SM 18:1;O2/20:5

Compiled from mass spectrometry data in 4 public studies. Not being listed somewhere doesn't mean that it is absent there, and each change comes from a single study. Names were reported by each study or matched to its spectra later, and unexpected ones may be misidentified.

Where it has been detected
liver (Mus musculus) [1 study]
liver tumor (Mus musculus) [1 study]
spleen (Myotis lucifugus) [1 study]
spleen (Myotis lucifugus with Pseudogymnoascus destructans) [1 study]
white adipose tissue (Myotis lucifugus) [1 study]

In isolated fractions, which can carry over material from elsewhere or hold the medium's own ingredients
SH-SY5Y cells, endolysosomes (Homo sapiens) [1 study]